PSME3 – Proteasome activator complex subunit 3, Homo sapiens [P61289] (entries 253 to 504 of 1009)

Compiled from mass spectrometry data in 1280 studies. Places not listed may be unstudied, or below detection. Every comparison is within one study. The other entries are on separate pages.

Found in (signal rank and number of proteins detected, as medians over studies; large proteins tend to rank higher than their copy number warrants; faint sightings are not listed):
• Huh7 xenograft tumor (Homo sapiens with Mus musculus); rank 770 of 4400 (1 study)
• OCI-AML5 cells; rank 900 of 5900 (1 study)
• Huh7 cells; rank 970 of 6900 (13 studies, middle half 760 to 1200)
• T-ALL cells; rank 810 of 4800 (2 studies, 560 to 1100)
• U251 cells; rank 870 of 5400 (3 studies, 690 to 1800)
• MO3.13 cells; rank 510 of 1800 (4 studies, 350 to 580)
• SW480 and SW620 cells; rank 720 of 3700 (1 study)
• Hep3B2.1-7 cells; rank 960 of 6600 (1 study)
• 2102Ep cells; rank 670 of 3200 (1 study)
• pancreatic cancer cell lines; rank 700 of 3500 (1 study)
• glioma stem cells; rank 1000 of 7000 (3 studies, 340 to 1100)
• HEL cells; rank 880 of 5500 (1 study)
• KG-1a cells; rank 920 of 6000 (1 study)
• Caki-2 cells; rank 550 of 2100 (2 studies, 500 to 600)
• lung microvascular endothelial cells; rank 810 of 4600 (1 study)
• HGEK-16 gingival keratinocytes (Homo sapiens with Aggregatibacter actinomycetemcomitans); rank 690 of 3300 (1 study)
• brain endothelial cells; rank 1100 of 8500 (1 study)
• HFF-1 cells (Homo sapiens with Human betaherpesvirus 5); rank 860 of 5100 (1 study)
• ReN-derived astrocytes; rank 580 of 2300 (1 study)
• luminal progenitor cells; rank 930 of 5800 (1 study)
• SNU-475 cells; rank 390 of 1000 (1 study)
• KARPAS-45 cells; rank 710 of 3400 (1 study)
• Caco-2 cells (Homo sapiens with Severe acute respiratory syndrome coronavirus 2); rank 870 of 5100 (4 studies, 600 to 1100)
• HCCLM3 cells; rank 940 of 5800 (1 study)
• H441 cells; rank 1100 of 7600 (3 studies, 980 to 1300)
• mammary xenograft tumor (Homo sapiens with Mus musculus); rank 1100 of 8100 (1 study)
• NCI-H2030 cells; rank 920 of 5600 (2 studies, 900 to 940)
• KMS-34 cells; rank 840 of 4700 (1 study)
• Flp-In T-REx 293 cells; rank 1100 of 8300 (1 study)
• MM.1S cells; rank 930 of 5600 (8 studies, middle half 770 to 1000)
• GAMG cells; rank 1000 of 7000 (2 studies, 860 to 1200)
• ARPE-19 cells; rank 1000 of 6600 (2 studies, 820 to 1200)
• iPSC-derived dopaminergic neurons; rank 1200 of 8800 (1 study)
• T cells; rank 780 of 3900 (6 studies, 330 to 1400)
• Ishikawa cells; rank 910 of 5400 (2 studies, 590 to 1200)
• HBLAK cells; rank 620 of 2400 (1 study)
• H1975 cells; rank 690 of 3000 (1 study)
• RPE1 cells; rank 690 of 3000 (5 studies, 430 to 830)
• lymphoblastoid cells; rank 760 of 3600 (2 studies, 740 to 780)
• jejunal enteroids; rank 1000 of 6700 (1 study)
• Caki-1 cells; rank 590 of 2200 (3 studies, 560 to 680)
• SK-HEP-1 cells; rank 760 of 3600 (1 study)
• fibroblasts (Homo sapiens with human cytomegalovirus); rank 1000 of 6600 (1 study)
• SW1463 cells; rank 1200 of 8600 (1 study)
• THP-1 cells; rank 860 of 4600 (18 studies, middle half 810 to 1200)
• cardiac endothelial cells; rank 1200 of 8400 (1 study)
• Caco-2 cells; rank 890 of 4900 (6 studies, 560 to 3600)
• BT-549 cells; rank 980 of 5900 (4 studies, 360 to 1300)
• HUVEC; rank 1000 of 6300 (6 studies, 400 to 1500)
• NBL-S cells; rank 800 of 3900 (1 study)
• cultured breast cell line; rank 1100 of 6900 (1 study)
• hepatic progenitor cells; rank 740 of 3400 (1 study)
• AC16 cells (Homo sapiens with Severe acute respiratory syndrome coronavirus 2); rank 850 of 4400 (1 study)
• CHLA-266 cells; rank 670 of 2700 (1 study)
• AMO-1 cells; rank 810 of 3900 (2 studies, 580 to 1000)
• HGEK-16 gingival keratinocytes (Homo sapiens with Aggregatibacter aphrophilus with Aggregatibacter actinomycetemcomitans); rank 740 of 3300 (1 study)
• HSB-2 cells; rank 750 of 3300 (1 study)
• BxPC-3 cells; rank 750 of 3300 (3 studies, 750 to 1000)
• H1944 cells; rank 680 of 2700 (1 study)
• Mono-Mac-6 cells; rank 1000 of 6000 (1 study)
• MDA-MB-468 cells; rank 990 of 5600 (5 studies, 720 to 1400)
• HepG2 cells; rank 1000 of 6000 (20 studies, middle half 730 to 1200)
• pericytes; rank 1100 of 6500 (1 study)
• MDA-MB-231 cells; rank 860 of 4100 (40 studies, middle half 610 to 1000)
• MRC-5 cells; rank 920 of 4700 (2 studies, 520 to 1300)
• lung endothelial cells; rank 1200 of 8500 (1 study)
• rectal cancer; rank 850 of 4000 (1 study)
• kidney endothelial cells; rank 1200 of 8500 (1 study)
• H226 cells; rank 760 of 3100 (1 study)
• SK-BR-3 cells; rank 1000 of 5600 (3 studies, 890 to 1000)
• HFFF-TERT fibroblasts (Homo sapiens with Vaccinia virus); rank 1100 of 6900 (2 studies, 560 to 1700)
• SaOS-2 cells; rank 1100 of 7000 (1 study)
• MCF-7 cells; rank 900 of 4400 (34 studies, middle half 720 to 1200)
• neuroblastoma cells; rank 540 of 1600 (3 studies, 400 to 900)
• coronary artery endothelial cells; rank 860 of 3900 (4 studies, 600 to 1200)
• iPSC-derived neuronal cells; rank 1200 of 7600 (1 study)
• neural stem cells; rank 1300 of 8400 (2 studies, 1200 to 1300)
• ECRF24 cells; rank 790 of 3300 (1 study)
• ME-1 cells; rank 1000 of 5800 (1 study)
• hepatic stellate cells; rank 1100 of 6400 (1 study)
• HGEK-16 gingival keratinocytes (Homo sapiens with Aggregatibacter aphrophilus); rank 800 of 3300 (1 study)
• ALL-SIL cells; rank 800 of 3300 (1 study)
• melanoma; rank 1200 of 7300 (3 studies, 74 to 1200)
• gingival epithelial cells; rank 470 of 1100 (1 study)
• THP-1 cells (Homo sapiens with Semliki Forest virus); rank 980 of 4900 (1 study)
• urothelial tumor cells; rank 860 of 3700 (1 study)
• LX-2 cells; rank 1200 of 7300 (2 studies, 940 to 1500)
• LM3 cells; rank 1000 of 5300 (1 study)
• liver endothelial cells; rank 1300 of 8400 (1 study)
• LNCaP-abl cells; rank 620 of 1900 (1 study)
• HSC-6 cells; rank 810 of 3200 (1 study)
• HFFF-TERT fibroblasts; rank 1200 of 6900 (2 studies, 570 to 1800)
• NCI-H1975 cells; rank 1100 of 5500 (2 studies, 510 to 1600)
• HaCaT cells; rank 820 of 3200 (8 studies, middle half 740 to 970)
• meibomian gland carcinoma cells; rank 890 of 3800 (1 study)
• A549-hACE2 cells (Homo sapiens with Severe acute respiratory syndrome coronavirus 2); rank 1200 of 6700 (1 study)
• U-87 MG cells; rank 1100 of 5200 (4 studies, 640 to 1500)
• 451Lu cells; rank 920 of 4000 (1 study)
• microglia; rank 1200 of 7200 (1 study)
• keratinocytes; rank 940 of 4100 (6 studies, 800 to 1700)
• HepAD38 cells; rank 970 of 4400 (1 study)
• DKFZ-BT66 cells; rank 1100 of 5700 (1 study)
• ABC-1 cells; rank 850 of 3300 (1 study)
• brain microvascular endothelial cells; rank 1000 of 4900 (5 studies, 650 to 1200)
• heart; rank 840 of 3200 (2 studies, 540 to 1100)
• 786-O cells; rank 650 of 1900 (2 studies, 470 to 830)
• PNT1A cells; rank 1100 of 5300 (1 study)
• A549-hACE2 cells; rank 1200 of 6700 (1 study)
• PC-3 cells; rank 1100 of 5800 (10 studies, middle half 700 to 1300)
• hCMEC/D3 cells; rank 1100 of 5500 (2 studies, 730 to 1500)
• ML-2 cells; rank 1100 of 5800 (1 study)
• H292 cells; rank 620 of 1700 (1 study)
• NUGC cells; rank 720 of 2200 (1 study)
• CD8+ CAR-T cells; rank 1200 of 6400 (1 study)
• Burkitt lymphoma tumor; rank 1100 of 4900 (1 study)
• EA.hy926 cells; rank 1300 of 7900 (2 studies, 1100 to 1600)
• MKL-1 cells (Homo sapiens with Merkel cell polyomavirus); rank 950 of 3900 (1 study)
• LM2 cells; rank 1300 of 7400 (1 study)
• NCI-H1568 cells; rank 1300 of 7200 (1 study)
• hESC-derived organoids; rank 1300 of 7200 (1 study)
• NCI-H929 cells; rank 1400 of 8500 (1 study)
• SK-OV-3 cells; rank 960 of 3900 (5 studies, 740 to 1200)
• acute myeloid leukemia cells; rank 1000 of 4300 (1 study)
• Kasumi-1 cells; rank 1000 of 4500 (3 studies, 400 to 1100)
• SW48 cells; rank 900 of 3400 (1 study)
• umbilical vein endothelial cells; rank 1100 of 5400 (5 studies, 850 to 1600)
• HFE cells; rank 630 of 1700 (1 study)
• differentiated neural progenitor cells; rank 1200 of 5900 (1 study)
• patient-derived tumoroids; rank 1300 of 6600 (1 study)
• fibroblasts (Homo sapiens with Murine respirovirus); rank 1300 of 7300 (1 study)
• HGEK-16 gingival keratinocytes; rank 870 of 3100 (1 study)
• Huh7 cells (Homo sapiens with SARS coronavirus); rank 1300 of 6500 (1 study)
• MKN cells; rank 740 of 2200 (1 study)
• low-grade serous ovarian carcinoma cell lines; rank 1200 of 5500 (1 study)
• PL45 cells; rank 780 of 2500 (1 study)
• bronchoalveolar lavage fluid; rank 1100 of 4600 (1 study)
• A673 cells; rank 1200 of 5900 (2 studies, 980 to 1500)
• placenta barrier model; rank 1300 of 7000 (1 study)
• transplanted colon organoids; rank 1100 of 4700 (1 study)
• activated CD4+ T cells; rank 930 of 3400 (1 study)
• RPTEC/TERT1 cells; rank 920 of 3300 (2 studies, 820 to 1000)
• IGROV1 cells; rank 1100 of 5200 (1 study)
• bone marrow stromal stem cells; rank 970 of 3700 (1 study)
• VM-Cub-1 cells; rank 780 of 2400 (1 study)
• embryoid bodies; rank 1400 of 7200 (1 study)
• SUIT-2.028 cells; rank 670 of 1700 (1 study)
• HFF-1 cells; rank 1100 of 4700 (4 studies, 860 to 1300)
• H4 cells; rank 1200 of 5100 (1 study)
• WPMY-1 cells; rank 890 of 3100 (1 study)
• THP-1 macrophages; rank 1100 of 4800 (9 studies, middle half 980 to 1400)
• stem cell-derived cerebral organoids; rank 1200 of 5600 (1 study)
• aortic endothelial cells; rank 1300 of 6100 (2 studies, 1100 to 1500)
• epidermis of skin equivalent; rank 980 of 3700 (1 study)
• endothelial colony forming cells; rank 1500 of 8300 (1 study)
• MKN45 cells; rank 800 of 2400 (1 study)
• astrocytes (Homo sapiens with Severe acute respiratory syndrome coronavirus 2); rank 1200 of 5600 (1 study)
• H4 neuroglioma cells; rank 960 of 3500 (1 study)
• blood outgrowth endothelial cells; rank 1500 of 8300 (1 study)
• iPSC-derived podocytes; rank 950 of 3400 (1 study)
• MRC-5 cells (Homo sapiens with Simian adenovirus Y25 with Severe acute respiratory syndrome coronavirus 2); rank 1300 of 5900 (1 study)
• dermal lymphatic endothelial cells; rank 1100 of 4600 (1 study)
• lentoid bodies; rank 1500 of 8700 (1 study)
• podocytes; rank 850 of 2700 (2 studies, 690 to 1000)
• prostate cancer organoids; rank 1400 of 7100 (1 study)
• diffuse intrinsic pontine glioma cells; rank 850 of 2600 (1 study)
• neural progenitor cells; rank 770 of 2200 (5 studies, 670 to 1300)
• astrocytes (Homo sapiens with Human immunodeficiency virus 1 with Severe acute respiratory syndrome coronavirus 2); rank 1200 of 5600 (1 study)
• BPH1 cells; rank 660 of 1600 (1 study)
• peripheral blood leukocytes; rank 1100 of 4100 (1 study)
• esophagus; rank 1100 of 4600 (4 studies, 420 to 2000)
• VCaP cells; rank 1300 of 6300 (2 studies, 960 to 1700)
• enteroids; rank 1300 of 6300 (1 study)
• blastocyst; rank 1300 of 5800 (1 study)
• BT40 cells; rank 1100 of 4600 (1 study)
• SUIT-2 cells; rank 800 of 2300 (2 studies, 770 to 830)
• HSMM-C3 cells; rank 1100 of 4100 (1 study)
• ACH-3P cells; rank 860 of 2600 (1 study)
• HD-MB03 cells; rank 1100 of 4300 (2 studies, 880 to 1300)
• bronchial epithelial cells; rank 1000 of 3700 (3 studies, 890 to 1400)
• Ewing sarcoma cells; rank 1400 of 7300 (1 study)
• bone marrow mesenchymal progenitor cells; rank 1000 of 3500 (1 study)
• thymus; rank 940 of 3100 (1 study)
• iPSC-derived macrophages; rank 1200 of 4500 (4 studies, 510 to 1900)
• Panc-1 cells; rank 1300 of 5600 (8 studies, middle half 1100 to 1500)
• RT-112 cells; rank 870 of 2600 (1 study)
• NCM460 cells; rank 630 of 1300 (1 study)
• CD8+ T cells; rank 910 of 2800 (2 studies, 300 to 1500)
• imBMEP-A cells; rank 1000 of 3500 (1 study)
• 92-1 cells; rank 940 of 2900 (1 study)
• SU-DIPGXIII cells; rank 890 of 2600 (1 study)
• mesenchymal stem cells; rank 1200 of 4800 (4 studies, 1100 to 1300)
• HPDE cells; rank 870 of 2500 (1 study)
• urothelial tumoroids; rank 1100 of 3800 (1 study)
• 143B cells; rank 1200 of 4500 (1 study)
• C-33 A cells; rank 640 of 1400 (1 study)
• LGG275 astrocytoma cells; rank 1300 of 5300 (1 study)
• glioblastoma cells; rank 1400 of 6400 (5 studies, 590 to 2700)
• pancreatic stellate cells; rank 1100 of 4200 (1 study)
• pelvis bone marrow; rank 1300 of 5500 (1 study)
• myotubes; rank 890 of 2500 (3 studies, 830 to 1300)
• OKF6/TERT1 cells; rank 1100 of 4100 (1 study)
• AsPC-1 cells; rank 1100 of 4000 (3 studies, 1000 to 1400)
• brainstem organoids; rank 970 of 3000 (1 study)
• HFF-1 cells (Homo sapiens with Monkeypox virus); rank 980 of 3000 (1 study)
• SCC13 cells; rank 1200 of 4400 (1 study)
• THP-1 cells (Homo sapiens with Mycobacterium marinum); rank 990 of 3100 (1 study)
• iPSC-derived cardiomyocytes; rank 1200 of 4600 (8 studies, middle half 1100 to 1400)
• UMRC-2 cells; rank 880 of 2400 (1 study)
• A-498 cells; rank 1300 of 5300 (2 studies, 710 to 1900)
• RD cells (Homo sapiens with Enterovirus A71); rank 920 of 2600 (1 study)
• pancreatic duct-like organoids; rank 1300 of 5200 (2 studies, 1100 to 1400)
• exocrine pancreas parenchyma; rank 1400 of 5900 (1 study)
• COR-L24 cells; rank 1700 of 8500 (1 study)
• gingival fibroblasts (Homo sapiens with Human alphaherpesvirus 1); rank 1300 of 5200 (1 study)
• iPSC-derived microglia; rank 1500 of 6500 (3 studies, 1000 to 1900)
• HLE-B3 cells; rank 1200 of 4600 (1 study)
• MCF7-TR cells; rank 1000 of 3100 (1 study)
• intestinal epithelial cell monolayers; rank 1400 of 5500 (1 study)
• iPSC-derived myoblasts; rank 1400 of 5700 (1 study)
• CD34+ hematopoietic stem/progenitor cells; rank 1500 of 7000 (1 study)
• endothelial cells; rank 1200 of 4300 (1 study)
• trophectoderm stem cells; rank 1000 of 3000 (1 study)
• RCC4 cells; rank 1500 of 6300 (1 study)
• AML cells; rank 1400 of 5800 (4 studies, 530 to 1600)
• fibroblasts; rank 1400 of 5700 (6 studies, 790 to 2200)
• iPSC-derived neurons; rank 1500 of 6800 (6 studies, 370 to 3100)
• liver metastasis; rank 1600 of 7000 (1 study)
• SK-N-SH cells (Homo sapiens with West Nile virus); rank 1100 of 3200 (1 study)
• KM12 cells; rank 1400 of 5500 (2 studies, 580 to 2200)
• TT cells; rank 1700 of 8100 (1 study)
• Hs 578T cells; rank 1400 of 5600 (2 studies, 390 to 2400)
• hepatocyte-like cells; rank 1100 of 3300 (1 study)
• SK-N-SH cells (Homo sapiens with Japanese encephalitis virus); rank 1100 of 3200 (1 study)
• HPAF-II cells; rank 1200 of 3800 (2 studies, 1100 to 1300)
• organotypic epidermis; rank 1600 of 6700 (1 study)
• ovarian tumor; rank 1600 of 7300 (3 studies, 1600 to 2000)
• CD4+ T cells; rank 1400 of 5200 (4 studies, 1100 to 3500)
• RH36 cells; rank 1300 of 4300 (1 study)
• NCI-H23 cells; rank 1400 of 5400 (2 studies, 460 to 2400)
• giant cell tumor of bone cells; rank 1600 of 7000 (1 study)
• PC-3 and PC-3M cells; rank 1000 of 2600 (1 study)
• bronchial epithelial cells (Homo sapiens with Severe acute respiratory syndrome coronavirus 2); rank 1400 of 5400 (1 study)
• SW1710 cells; rank 980 of 2500 (1 study)
• Patu-T cells; rank 1000 of 2800 (1 study)
• renal proximal tubular epithelial cells (Homo sapiens with BK polyomavirus); rank 1700 of 7500 (1 study)
• teratoma; rank 1200 of 3400 (1 study)
• Huh7 cells (Homo sapiens with Zika virus); rank 840 of 1800 (1 study)
• renal proximal tubular epithelial cells; rank 1700 of 7500 (1 study)
• HFFF2 cells (Homo sapiens with Human betaherpesvirus 5); rank 1600 of 6800 (1 study)
• patient-derived glioblastoma cells; rank 1300 of 4100 (1 study)
• SK-N-SH cells; rank 1100 of 3300 (1 study)
• AML blasts; rank 1500 of 5800 (2 studies, 1300 to 1700)